## Fanconi anemia complementation group D2 (FANCD2), Gallus gallus

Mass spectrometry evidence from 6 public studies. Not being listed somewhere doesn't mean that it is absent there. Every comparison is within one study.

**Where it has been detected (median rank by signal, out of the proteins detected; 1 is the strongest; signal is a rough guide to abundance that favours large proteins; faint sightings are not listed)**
bursa of Fabricius (Gallus gallus with Reticuloendotheliosis virus) [no. 1100 of 5600 (1 study)]
DT40 cells [no. 1500 of 5100 (2 studies, 1100 to 2000)]
liver [no. 2300 of 5300 (1 study)]
midbrain [no. 2600 of 5800 (1 study)]
brain [no. 2800 of 6300 (1 study)]

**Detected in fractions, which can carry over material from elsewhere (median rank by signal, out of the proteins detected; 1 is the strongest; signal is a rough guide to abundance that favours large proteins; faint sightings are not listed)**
DT40 cells, chromatin [no. 860 of 4200 (1 study)]